# Homo sapiens IQSEC3 (IQ motif and SEC7 domain-containing protein 3)

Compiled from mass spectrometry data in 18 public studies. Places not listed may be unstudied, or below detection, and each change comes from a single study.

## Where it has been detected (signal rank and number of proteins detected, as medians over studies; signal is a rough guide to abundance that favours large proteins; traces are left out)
temporal lobe; rank 1300 of 3800 (1 study)
prefrontal cortex; rank 2200 of 8500 (1 study)
occipital cortex; rank 1600 of 3800 (1 study)
parietal cortex; rank 1700 of 3700 (1 study)
cerebellum; rank 1700 of 3300 (1 study)
Purkinje cells; rank 1900 of 3400 (1 study)
frontal cortex; rank 2300 of 3700 (3 studies, 2000 to 4300)
CA1 region of hippocampus; rank 2800 of 5300 (1 study)
hippocampus; rank 2700 of 4700 (2 studies)
white matter; rank 3400 of 6900 (1 study)
perirhinal cortex; rank 3000 of 4900 (1 study)
induced neurons; rank 3900 of 7800 (2 studies, 2000 to 5700)
entorhinal cortex; rank 3000 of 4800 (1 study)
iPSC-derived cortical neurons; rank 3200 of 4600 (1 study)
cerebral cortex; rank 3500 of 5500 (2 studies, 3500 to 3600)
temporal cortex; rank 3700 of 5300 (1 study)

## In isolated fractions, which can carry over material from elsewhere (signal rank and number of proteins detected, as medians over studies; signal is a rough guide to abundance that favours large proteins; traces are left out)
angular gyrus, sarkosyl-insoluble fraction; rank 560 of 7500 (1 study)

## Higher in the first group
human hiPSC-derived Ngn2-induced neurons vs human hiPSCs | Ngn2-induced neurons (18 days) vs hiPSCs | 16× (n=2)
H9 human embryonic stem cells differentiating into induced neurons by NGN2 induction | day 4 vs day 0 of neuronal differentiation | 3.2× (n=2)
H9 human embryonic stem cells differentiating into induced neurons by NGN2 induction | day 6 vs day 0 of neuronal differentiation | 7.7× (n=2)
H9 human embryonic stem cells differentiating into induced neurons by NGN2 induction | day 8 vs day 0 of neuronal differentiation | 16× (n=2)
H9 human embryonic stem cells differentiating into induced neurons by NGN2 induction | day 10 vs day 0 of neuronal differentiation | 26× (n=2)
H9 human embryonic stem cells differentiating into induced neurons by NGN2 induction | day 12 vs day 0 of neuronal differentiation | 31× (n=2)
human iPSC-derived cells carrying doxycycline-inducible NGN2, cultured feeder-free | day 7 of neuronal induction vs undifferentiated iPSCs | quantified only in Day 7 neurons (n=3)
human iPSC-derived cells carrying doxycycline-inducible NGN2, cultured feeder-free | day 14 of neuronal induction vs undifferentiated iPSCs | quantified only in Day 14 neurons (n=3)
human KOLF2.1J iPSCs differentiated into neurons in culture | day 28 of neuronal differentiation vs undifferentiated iPSCs | 5.8× (n=5)

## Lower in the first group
human induced pluripotent stem cells 201B7 vs human dermal fibroblasts HDF1388 in culture | iPSC 201B7 vs parental dermal fibroblasts | quantified only in Fibroblasts (n=3)